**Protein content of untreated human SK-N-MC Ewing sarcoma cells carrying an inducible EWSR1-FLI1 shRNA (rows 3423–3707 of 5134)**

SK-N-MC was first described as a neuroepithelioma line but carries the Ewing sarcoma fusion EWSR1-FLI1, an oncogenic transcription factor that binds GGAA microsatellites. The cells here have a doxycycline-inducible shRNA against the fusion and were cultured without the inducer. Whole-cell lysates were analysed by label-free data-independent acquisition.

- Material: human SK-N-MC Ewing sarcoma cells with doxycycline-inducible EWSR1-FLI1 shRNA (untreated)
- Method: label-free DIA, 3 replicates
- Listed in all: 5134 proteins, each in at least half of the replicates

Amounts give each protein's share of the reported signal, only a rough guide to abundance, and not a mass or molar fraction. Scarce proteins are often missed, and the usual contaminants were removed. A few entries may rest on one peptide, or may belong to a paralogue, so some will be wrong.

ATP synthase F(0) complex subunit a (MT-ATP6) [P00846]: 15 ppm; CCA tRNA nucleotidyltransferase 1, mitochondrial (TRNT1) [Q96Q11]: 15 ppm; Distal membrane-arm assembly complex protein 1 (DMAC1) [Q96GE9]: 15 ppm; Dehydrogenase/reductase SDR family member 6 (BDH2) [Q9BUT1]: 15 ppm; Thioredoxin-related transmembrane protein 4 (TMX4) [Q9H1E5]: 15 ppm; Mitotic spindle assembly checkpoint protein MAD1 (MAD1L1) [Q9Y6D9]: 15 ppm; Calmegin (CLGN) [O14967]: 15 ppm; Mitogen-activated protein kinase 14 (MAPK14) [Q16539]: 15 ppm; Terminal uridylyltransferase 4 (TUT4) [Q5TAX3]: 15 ppm; Sorting nexin-27 (SNX27) [Q96L92]: 15 ppm; Transmembrane protein 11, mitochondrial (TMEM11) [P17152]: 15 ppm; Formin-like protein 3 (FMNL3) [Q8IVF7]: 15 ppm.
Prefoldin subunit 5 (PFDN5) [Q99471]: 15 ppm; Small ribosomal subunit protein uS14m (MRPS14) [O60783]: 15 ppm; Synaptosomal-associated protein 29 (SNAP29) [O95721]: 15 ppm; Large ribosomal subunit protein uL18m (MRPL18) [Q9H0U6]: 15 ppm; ADP-ribosylation factor 1 (ARF1) [P84077]: 15 ppm; Actin-binding protein WASF1 (WASF1) [Q92558]: 15 ppm; NADH dehydrogenase [ubiquinone] 1 beta subcomplex subunit 3 (NDUFB3) [O43676]: 15 ppm; Serine/threonine-protein phosphatase 6 regulatory ankyrin repeat subunit B (ANKRD44) [Q8N8A2]: 15 ppm; Peripheral plasma membrane protein CASK (CASK) [O14936]: 15 ppm; Translocation protein SEC62 (SEC62) [Q99442]: 15 ppm; DNA-directed RNA polymerase III subunit RPC4 (POLR3D) [P05423]: 15 ppm; Alpha-actinin-2 (ACTN2) [P35609]: 15 ppm.
RNA polymerase II subunit A C-terminal domain phosphatase (CTDP1) [Q9Y5B0]: 15 ppm; Dynein light chain roadblock-type 1 (DYNLRB1) [Q9NP97]: 15 ppm; Bromodomain-containing protein 4 (BRD4) [O60885]: 15 ppm; Serine/threonine-protein kinase WNK1 (WNK1) [Q9H4A3]: 15 ppm; Vacuolar protein sorting-associated protein 33B (VPS33B) [Q9H267]: 15 ppm; Large ribosomal subunit protein mL55 (MRPL55) [Q7Z7F7]: 15 ppm; [F-actin]-monooxygenase MICAL1 (MICAL1) [Q8TDZ2]: 15 ppm; Splicing factor C9orf78 (C9orf78) [Q9NZ63]: 15 ppm; Ubiquitin-ribosomal protein eL40 fusion protein (UBA52) [P62987]: 15 ppm; Glutathione peroxidase 1 (GPX1) [P07203]: 15 ppm; Rho GDP-dissociation inhibitor 2 (ARHGDIB) [P52566]: 15 ppm; Transcriptional activator protein Pur-alpha (PURA) [Q00577]: 15 ppm.
ATPase family gene 2 protein homolog A (AFG2A) [Q8NB90]: 15 ppm; Ectonucleotide pyrophosphatase/phosphodiesterase family member 1 (ENPP1) [P22413]: 15 ppm; UDP-N-acetylhexosamine pyrophosphorylase-like protein 1 (UAP1L1) [Q3KQV9]: 15 ppm; Dolichyl pyrophosphate Man9GlcNAc2 alpha-1,3-glucosyltransferase (ALG6) [Q9Y672]: 15 ppm; Nucleolar protein 10 (NOL10) [Q9BSC4]: 15 ppm; Endoplasmic reticulum membrane protein complex subunit 7 (EMC7) [Q9NPA0]: 15 ppm; BUD13 homolog (BUD13) [Q9BRD0]: 15 ppm; Regulator of nonsense transcripts 2 (UPF2) [Q9HAU5]: 15 ppm; NADH dehydrogenase [ubiquinone] 1 alpha subcomplex assembly factor 3 (NDUFAF3) [Q9BU61]: 15 ppm; Protein ARK2N (ARK2N) [Q96B23]: 15 ppm; Abasic site processing protein HMCES (HMCES) [Q96FZ2]: 15 ppm; Peptidyl-prolyl cis-trans isomerase-like 3 (PPIL3) [Q9H2H8]: 15 ppm.
Chromatin assembly factor 1 subunit B (CHAF1B) [Q13112]: 15 ppm; SWI/SNF-related matrix-associated actin-dependent regulator of chromatin subfamily A member 2 (SMARCA2) [P51531]: 15 ppm; HIRA-interacting protein 3 (HIRIP3) [Q9BW71]: 15 ppm; General transcription factor IIE subunit 1 (GTF2E1) [P29083]: 14 ppm; Arsenite methyltransferase (AS3MT) [Q9HBK9]: 14 ppm; Serine/threonine-protein kinase MRCK alpha (CDC42BPA) [Q5VT25]: 14 ppm; Death domain-containing protein CRADD (CRADD) [P78560]: 14 ppm; Exocyst complex component 8 (EXOC8) [Q8IYI6]: 14 ppm; Centromere protein V (CENPV) [Q7Z7K6]: 14 ppm; U3 small nucleolar RNA-associated protein 18 homolog (UTP18) [Q9Y5J1]: 14 ppm; THO complex subunit 5 (THOC5) [Q13769]: 14 ppm; Charged multivesicular body protein 3 (CHMP3) [Q9Y3E7]: 14 ppm.
Exportin-6 (XPO6) [Q96QU8]: 14 ppm; Target of Myb1 membrane trafficking protein (TOM1) [O60784]: 14 ppm; Cell division cycle-associated 7-like protein (CDCA7L) [Q96GN5]: 14 ppm; Origin recognition complex subunit 4 (ORC4) [O43929]: 14 ppm; Zinc finger protein 706 (ZNF706) [Q9Y5V0]: 14 ppm; Lysine-specific demethylase 2A (KDM2A) [Q9Y2K7]: 14 ppm; NADH dehydrogenase [ubiquinone] 1 alpha subcomplex subunit 6 (NDUFA6) [P56556]: 14 ppm; Septin-5 (SEPTIN5) [Q99719]: 14 ppm; Catenin alpha-2 (CTNNA2) [P26232]: 14 ppm; Cell adhesion molecule 2 (CADM2) [Q8N3J6]: 14 ppm; Signal peptidase complex subunit 1 (SPCS1) [Q9Y6A9]: 14 ppm; Vesicle-associated membrane protein 2 (VAMP2) [P63027]: 14 ppm.
NAD-dependent protein deacetylase sirtuin-1 (SIRT1) [Q96EB6]: 14 ppm; Large ribosomal subunit protein mL43 (MRPL43) [Q8N983]: 14 ppm; Glia maturation factor beta (GMFB) [P60983]: 14 ppm; SPATS2-like protein (SPATS2L) [Q9NUQ6]: 14 ppm; Syntaxin-5 (STX5) [Q13190]: 14 ppm; IQ motif and SEC7 domain-containing protein 1 (IQSEC1) [Q6DN90]: 14 ppm; Versican core protein (VCAN) [P13611]: 14 ppm; High mobility group protein HMGI-C (HMGA2) [P52926]: 14 ppm; rRNA methyltransferase 3, mitochondrial (MRM3) [Q9HC36]: 14 ppm; Integrator complex subunit 9 (INTS9) [Q9NV88]: 14 ppm; Thymocyte nuclear protein 1 (THYN1) [Q9P016]: 14 ppm; Protein CIP2A (CIP2A) [Q8TCG1]: 14 ppm.
Nck-associated protein 1-like (NCKAP1L) [P55160]: 14 ppm; Mitochondrial import inner membrane translocase subunit Tim13 (TIMM13) [Q9Y5L4]: 14 ppm; High affinity cationic amino acid transporter 1 (SLC7A1) [P30825]: 14 ppm; Cyclin-dependent kinase 12 (CDK12) [Q9NYV4]: 14 ppm; N-alpha-acetyltransferase 30 (NAA30) [Q147X3]: 14 ppm; Very long chain fatty acid elongase 1 (ELOVL1) [Q9BW60]: 14 ppm; Zinc finger protein 280C (ZNF280C) [Q8ND82]: 14 ppm; Polycomb protein SUZ12 (SUZ12) [Q15022]: 14 ppm; Toll-interacting protein (TOLLIP) [Q9H0E2]: 14 ppm; Probable ATP-dependent RNA helicase DDX49 (DDX49) [Q9Y6V7]: 14 ppm; Charged multivesicular body protein 2b (CHMP2B) [Q9UQN3]: 14 ppm; Junctophilin-1 (JPH1) [Q9HDC5]: 14 ppm.
Small ribosomal subunit protein uS15m (MRPS15) [P82914]: 14 ppm; Dedicator of cytokinesis protein 1 (DOCK1) [Q14185]: 14 ppm; Migration and invasion enhancer 1 (MIEN1) [Q9BRT3]: 14 ppm; Receptor expression-enhancing protein 6 (REEP6) [Q96HR9]: 14 ppm; Retinoid isomerohydrolase (RPE65) [Q16518]: 14 ppm; Vitamin K epoxide reductase complex subunit 1 (VKORC1) [Q9BQB6]: 14 ppm; Striatin-3 (STRN3) [Q13033]: 14 ppm; Peroxisomal targeting signal 1 receptor (PEX5) [P50542]: 14 ppm; Transcription initiation factor TFIID subunit 5 (TAF5) [Q15542]: 14 ppm; Serine/threonine-protein kinase DCLK2 (DCLK2) [Q8N568]: 14 ppm; Etoposide-induced protein 2.4 homolog (EI24) [O14681]: 14 ppm; Neogenin (NEO1) [Q92859]: 14 ppm.
Small ribosomal subunit protein uS10m (MRPS10) [P82664]: 14 ppm; Neuromodulin (GAP43) [P17677]: 14 ppm; Chloride intracellular channel protein 2 (CLIC2) [O15247]: 14 ppm; E3 ubiquitin-protein ligase TRIM65 (TRIM65) [Q6PJ69]: 14 ppm; U3 small nucleolar RNA-associated protein 6 homolog (UTP6) [Q9NYH9]: 14 ppm; Mothers against decapentaplegic homolog 2 (SMAD2) [Q15796]: 14 ppm; rRNA N(6)-adenosine-methyltransferase METTL5 (METTL5) [Q9NRN9]: 14 ppm; E3 ubiquitin-protein ligase LRSAM1 (LRSAM1) [Q6UWE0]: 14 ppm; Protein strawberry notch homolog 1 (SBNO1) [A3KN83]: 14 ppm; Stromal interaction molecule 1 (STIM1) [Q13586]: 13 ppm; Epsin-1 (EPN1) [Q9Y6I3]: 13 ppm; NudC domain-containing protein 2 (NUDCD2) [Q8WVJ2]: 13 ppm.
Large ribosomal subunit protein uL30m (MRPL30) [Q8TCC3]: 13 ppm; Cyclin-dependent kinase 7 (CDK7) [P50613]: 13 ppm; Arf-GAP with GTPase, ANK repeat and PH domain-containing protein 3 (AGAP3) [Q96P47]: 13 ppm; Protein FAM133B (FAM133B) [Q5BKY9]: 13 ppm; Nonsense-mediated mRNA decay factor SMG8 (SMG8) [Q8ND04]: 13 ppm; Cell surface glycoprotein MUC18 (MCAM) [P43121]: 13 ppm; Oxygen-dependent coproporphyrinogen-III oxidase, mitochondrial (CPOX) [P36551]: 13 ppm; Ubiquitin-like protein 7 (UBL7) [Q96S82]: 13 ppm; Synapse-associated protein 1 (SYAP1) [Q96A49]: 13 ppm; Exosome complex component RRP41 (EXOSC4) [Q9NPD3]: 13 ppm; Dystroglycan 1 (DAG1) [Q14118]: 13 ppm; Transcription and mRNA export factor ENY2 (ENY2) [Q9NPA8]: 13 ppm.
Nucleolar protein 16 (NOP16) [Q9Y3C1]: 13 ppm; MHC class II regulatory factor RFX1 (RFX1) [P22670]: 13 ppm; Scaffold protein ILK (ILK) [Q13418]: 13 ppm; V-type proton ATPase 116 kDa subunit a 2 (ATP6V0A2) [Q9Y487]: 13 ppm; Secretory carrier-associated membrane protein 4 (SCAMP4) [Q969E2]: 13 ppm; Rho GTPase-activating protein 25 (ARHGAP25) [P42331]: 13 ppm; 3'-5' exoribonuclease 1 (ERI1) [Q8IV48]: 13 ppm; Actin-binding protein WASF2 (WASF2) [Q9Y6W5]: 13 ppm; GH3 domain-containing protein (GHDC) [Q8N2G8]: 13 ppm; Ankyrin repeat and MYND domain-containing protein 2 (ANKMY2) [Q8IV38]: 13 ppm; Alpha-mannosidase 2 (MAN2A1) [Q16706]: 13 ppm; Protein phosphatase 1A (PPM1A) [P35813]: 13 ppm.
BRISC complex subunit Abraxas 2 (ABRAXAS2) [Q15018]: 13 ppm; Phosphatidylinositol 3-kinase regulatory subunit alpha (PIK3R1) [P27986]: 13 ppm; Polycomb protein EED (EED) [O75530]: 13 ppm; Epsin-3 (EPN3) [Q9H201]: 13 ppm; Segment polarity protein dishevelled homolog DVL-2 (DVL2) [O14641]: 13 ppm; Origin recognition complex subunit 2 (ORC2) [Q13416]: 13 ppm; Serine/threonine-protein phosphatase CPPED1 (CPPED1) [Q9BRF8]: 13 ppm; WD repeat domain phosphoinositide-interacting protein 2 (WIPI2) [Q9Y4P8]: 13 ppm; EKC/KEOPS complex subunit TPRKB (TPRKB) [Q9Y3C4]: 13 ppm; Myomegalin (PDE4DIP) [Q5VU43]: 13 ppm; Disks large homolog 3 (DLG3) [Q92796]: 13 ppm; Sphingomyelin phosphodiesterase 4 (SMPD4) [Q9NXE4]: 13 ppm.
Bromodomain-containing protein 3 (BRD3) [Q15059]: 13 ppm; BRISC and BRCA1-A complex member 2 (BABAM2) [Q9NXR7]: 13 ppm; Carbamoyl-phosphate synthase [ammonia], mitochondrial (CPS1) [P31327]: 13 ppm; Clathrin light chain B (CLTB) [P09497]: 13 ppm; Ribosomal protein uL24-like (RPL26L1) [Q9UNX3]: 13 ppm; Protein mab-21-like 4 (MAB21L4) [Q08AI8]: 13 ppm; Calmodulin-regulated spectrin-associated protein 1 (CAMSAP1) [Q5T5Y3]: 13 ppm; Nucleolar MIF4G domain-containing protein 1 (NOM1) [Q5C9Z4]: 13 ppm; Rho guanine nucleotide exchange factor 6 (ARHGEF6) [Q15052]: 13 ppm; Costars family protein ABRACL (ABRACL) [Q9P1F3]: 13 ppm; Neuroplastin (NPTN) [Q9Y639]: 13 ppm; Protein canopy homolog 4 (CNPY4) [Q8N129]: 13 ppm.
KH domain-containing, RNA-binding, signal transduction-associated protein 3 (KHDRBS3) [O75525]: 13 ppm; SWI/SNF-related matrix-associated actin-dependent regulator of chromatin subfamily A containing DEAD/H box 1 (SMARCAD1) [Q9H4L7]: 13 ppm; Phosphorylase b kinase regulatory subunit beta (PHKB) [Q93100]: 13 ppm; Coiled-coil domain-containing protein 12 (CCDC12) [Q8WUD4]: 13 ppm; Neural cell adhesion molecule L1 (L1CAM) [P32004]: 13 ppm; Bcl-2-like protein 13 (BCL2L13) [Q9BXK5]: 13 ppm; TOM1-like protein 2 (TOM1L2) [Q6ZVM7]: 13 ppm; Procollagen-lysine,2-oxoglutarate 5-dioxygenase 2 (PLOD2) [O00469]: 13 ppm; CGG triplet repeat-binding protein 1 (CGGBP1) [Q9UFW8]: 13 ppm; Protein canopy homolog 3 (CNPY3) [Q9BT09]: 13 ppm; Na(+)/H(+) exchange regulatory cofactor NHE-RF1 (NHERF1) [O14745]: 13 ppm; Mitochondrial inner membrane protein OXA1L (OXA1L) [Q15070]: 13 ppm.
Zinc finger C3H1 domain-containing protein (ZFC3H1) [O60293]: 13 ppm; Dihydroxyacetone phosphate acyltransferase (GNPAT) [O15228]: 13 ppm; Transmembrane protein 65 (TMEM65) [Q6PI78]: 13 ppm; Glypican-6 (GPC6) [Q9Y625]: 13 ppm; Tetratricopeptide repeat protein 27 (TTC27) [Q6P3X3]: 13 ppm; Histone-lysine N-methyltransferase NSD2 (NSD2) [O96028]: 13 ppm; TBC1 domain family member 10B (TBC1D10B) [Q4KMP7]: 13 ppm; Threonylcarbamoyladenosine tRNA methylthiotransferase (CDKAL1) [Q5VV42]: 13 ppm; KIF-binding protein (KIFBP) [Q96EK5]: 13 ppm; Cytochrome c oxidase subunit 5A, mitochondrial (COX5A) [P20674]: 13 ppm; TATA box-binding protein-associated factor RNA polymerase I subunit A (TAF1A) [Q15573]: 13 ppm; Lipid droplet-regulating VLDL assembly factor AUP1 (AUP1) [Q9Y679]: 13 ppm.
Polyhomeotic-like protein 2 (PHC2) [Q8IXK0]: 12 ppm; Large ribosomal subunit protein bL34m (MRPL34) [Q9BQ48]: 12 ppm; Acyl-coenzyme A thioesterase 8 (ACOT8) [O14734]: 12 ppm; Zinc finger protein-like 1 (ZFPL1) [O95159]: 12 ppm; Myeloid differentiation primary response protein MyD88 (MYD88) [Q99836]: 12 ppm; Proline-rich AKT1 substrate 1 (AKT1S1) [Q96B36]: 12 ppm; SWI/SNF-related matrix-associated actin-dependent regulator of chromatin subfamily D member 2 (SMARCD2) [Q92925]: 12 ppm; Condensin-2 complex subunit G2 (NCAPG2) [Q86XI2]: 12 ppm; Pre-B-cell leukemia transcription factor 1 (PBX1) [P40424]: 12 ppm; Stromal membrane-associated protein 1 (SMAP1) [Q8IYB5]: 12 ppm; Matrix-remodeling-associated protein 7 (MXRA7) [P84157]: 12 ppm; RISC-loading complex subunit TARBP2 (TARBP2) [Q15633]: 12 ppm.
Homologous-pairing protein 2 homolog (PSMC3IP) [Q9P2W1]: 12 ppm; Pre-mRNA cleavage complex 2 protein Pcf11 (PCF11) [O94913]: 12 ppm; Solute carrier family 2, facilitated glucose transporter member 6 (SLC2A6) [Q9UGQ3]: 12 ppm; Mediator of RNA polymerase II transcription subunit 1 (MED1) [Q15648]: 12 ppm; Y+L amino acid transporter 2 (SLC7A6) [Q92536]: 12 ppm; Dual specificity mitogen-activated protein kinase kinase 6 (MAP2K6) [P52564]: 12 ppm; Neurogenic locus notch homolog protein 2 (NOTCH2) [Q04721]: 12 ppm; Myotubularin-related protein 5 (SBF1) [O95248]: 12 ppm; Dipeptidyl peptidase 2 (DPP7) [Q9UHL4]: 12 ppm; Thioredoxin reductase 2, mitochondrial (TXNRD2) [Q9NNW7]: 12 ppm; Ubiquinone biosynthesis protein COQ9, mitochondrial (COQ9) [O75208]: 12 ppm; Coiled-coil domain-containing protein 158 (CCDC158) [Q5M9N0]: 12 ppm.
Alpha-N-acetylgalactosaminidase (NAGA) [P17050]: 12 ppm; Kelch domain-containing protein 4 (KLHDC4) [Q8TBB5]: 12 ppm; E3 ubiquitin-protein ligase MARCHF5 (MARCHF5) [Q9NX47]: 12 ppm; Muscleblind-like protein 1 (MBNL1) [Q9NR56]: 12 ppm; Peptidyl-prolyl cis-trans isomerase E (PPIE) [Q9UNP9]: 12 ppm; Ras-related protein Rab-6C (RAB6C) [Q9H0N0]: 12 ppm; WW domain-containing oxidoreductase (WWOX) [Q9NZC7]: 12 ppm; AT-rich interactive domain-containing protein 2 (ARID2) [Q68CP9]: 12 ppm; Argininosuccinate lyase (ASL) [P04424]: 12 ppm; Myosin phosphatase Rho-interacting protein (MPRIP) [Q6WCQ1]: 12 ppm; Chitinase domain-containing protein 1 (CHID1) [Q9BWS9]: 12 ppm; N-acetyltransferase ESCO2 (ESCO2) [Q56NI9]: 12 ppm.
E3 ubiquitin-protein ligase RING2 (RNF2) [Q99496]: 12 ppm; Sulfhydryl oxidase 2 (QSOX2) [Q6ZRP7]: 12 ppm; Phosphatidylserine lipase ABHD16A (ABHD16A) [O95870]: 12 ppm; Endosialin (CD248) [Q9HCU0]: 12 ppm; Vitamin K epoxide reductase complex subunit 1-like protein 1 (VKORC1L1) [Q8N0U8]: 12 ppm; Ubiquitin carboxyl-terminal hydrolase 16 (USP16) [Q9Y5T5]: 12 ppm; Glypican-4 (GPC4) [O75487]: 12 ppm; Prolyl 3-hydroxylase 2 (P3H2) [Q8IVL5]: 12 ppm; Trafficking protein particle complex subunit 8 (TRAPPC8) [Q9Y2L5]: 12 ppm; Prostaglandin reductase 2 (PTGR2) [Q8N8N7]: 12 ppm; Retinol dehydrogenase 14 (RDH14) [Q9HBH5]: 12 ppm; NADH dehydrogenase [ubiquinone] 1 alpha subcomplex subunit 5 (NDUFA5) [Q16718]: 12 ppm.
Probable ribosome biogenesis protein RLP24 (RSL24D1) [Q9UHA3]: 12 ppm; TBC1 domain family member 23 (TBC1D23) [Q9NUY8]: 12 ppm; Transmembrane protein 230 (TMEM230) [Q96A57]: 12 ppm; Gamma-aminobutyric acid receptor-associated protein-like 2 (GABARAPL2) [P60520]: 12 ppm; Conserved oligomeric Golgi complex subunit 2 (COG2) [Q14746]: 12 ppm; Protein DPCD (DPCD) [Q9BVM2]: 12 ppm; Probable bifunctional dTTP/UTP pyrophosphatase/methyltransferase protein (ASMTL) [O95671]: 12 ppm; N-alpha-acetyltransferase 20 (NAA20) [P61599]: 12 ppm; Serine/threonine-protein kinase MRCK beta (CDC42BPB) [Q9Y5S2]: 12 ppm; Carboxypeptidase Q (CPQ) [Q9Y646]: 12 ppm; 3-keto-steroid reductase/17-beta-hydroxysteroid dehydrogenase 7 (HSD17B7) [P56937]: 12 ppm; Pre-mRNA-splicing factor 38B (PRPF38B) [Q5VTL8]: 12 ppm.
Neuron navigator 1 (NAV1) [Q8NEY1]: 12 ppm; Mitochondrial potassium channel (CCDC51) [Q96ER9]: 12 ppm; Chromatin accessibility complex protein 1 (CHRAC1) [Q9NRG0]: 12 ppm; p21-activated protein kinase-interacting protein 1 (PAK1IP1) [Q9NWT1]: 12 ppm; Cleavage and polyadenylation specificity factor subunit 4 (CPSF4) [O95639]: 12 ppm; Transmembrane protein 245 (TMEM245) [Q9H330]: 12 ppm; Macrophage-expressed gene 1 protein (MPEG1) [Q2M385]: 12 ppm; Kelch-like ECH-associated protein 1 (KEAP1) [Q14145]: 12 ppm; Large ribosomal subunit protein bL33m (MRPL33) [O75394]: 12 ppm; Katanin p80 WD40 repeat-containing subunit B1 (KATNB1) [Q9BVA0]: 12 ppm; RNA demethylase ALKBH5 (ALKBH5) [Q6P6C2]: 12 ppm; Centromere protein K (CENPK) [Q9BS16]: 12 ppm.
Phosphatidate cytidylyltransferase, mitochondrial (TAMM41) [Q96BW9]: 12 ppm; Chitobiosyldiphosphodolichol beta-mannosyltransferase (ALG1) [Q9BT22]: 12 ppm; Dual specificity mitogen-activated protein kinase kinase 3 (MAP2K3) [P46734]: 11 ppm; Protein piccolo (PCLO) [Q9Y6V0]: 11 ppm; Solute carrier family 41 member 3 (SLC41A3) [Q96GZ6]: 11 ppm; TSC22 domain family protein 4 (TSC22D4) [Q9Y3Q8]: 11 ppm; Cleavage stimulation factor subunit 2 tau variant (CSTF2T) [Q9H0L4]: 11 ppm; Phosducin-like protein (PDCL) [Q13371]: 11 ppm; Integrin beta-8 (ITGB8) [P26012]: 11 ppm; Zinc finger CCHC-type and RNA-binding motif-containing protein 1 (ZCRB1) [Q8TBF4]: 11 ppm; Chromatin assembly factor 1 subunit A (CHAF1A) [Q13111]: 11 ppm; F-box only protein 3 (FBXO3) [Q9UK99]: 11 ppm.
Protein Wiz (WIZ) [O95785]: 11 ppm; Protein C-mannosyl-transferase DPY19L1 (DPY19L1) [Q2PZI1]: 11 ppm; Sterol O-acyltransferase 1 (SOAT1) [P35610]: 11 ppm; Angio-associated migratory cell protein (AAMP) [Q13685]: 11 ppm; Cytosolic iron-sulfur assembly component 2B (CIAO2B) [Q9Y3D0]: 11 ppm; Mitochondrial pyruvate carrier 2 (MPC2) [O95563]: 11 ppm; Zinc finger protein 385A (ZNF385A) [Q96PM9]: 11 ppm; Matrix metalloproteinase-14 (MMP14) [P50281]: 11 ppm; Proenkephalin-B (PDYN) [P01213]: 11 ppm.